**actc1a (Actin alpha cardiac muscle 1a) in Danio rerio**

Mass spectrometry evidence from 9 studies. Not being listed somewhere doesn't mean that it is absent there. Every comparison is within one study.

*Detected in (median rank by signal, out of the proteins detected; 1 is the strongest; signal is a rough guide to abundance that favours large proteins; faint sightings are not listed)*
heart atrium	rank 1 of 830 (1 study)
PAC2 cells	rank 6 of 6400 (1 study)
heart ventricle	rank 3 of 440 (1 study)
heart	rank 5 of 1200 (1 study)
larval trunk	rank 36 of 6800 (1 study)
eye	rank 38 of 2700 (1 study)
larva	rank 130 of 6000 (1 study)
liver	rank 51 of 700 (1 study)
medulla oblongata	rank 220 of 580 (1 study)
telencephalon	rank 400 of 700 (1 study)

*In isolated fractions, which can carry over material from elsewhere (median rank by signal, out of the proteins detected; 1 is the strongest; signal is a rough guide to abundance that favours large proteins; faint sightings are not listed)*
heart ventricle, half-decellularized extracellular matrix	rank 4 of 370 (1 study)
heart ventricle, decellularized extracellular matrix	rank 4 of 360 (1 study)

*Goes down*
zebrafish PAC2 embryonic cell line cultured cells | day 28 (late stationary phase) vs day 4 (early exponential phase) | 1.5x (n=3)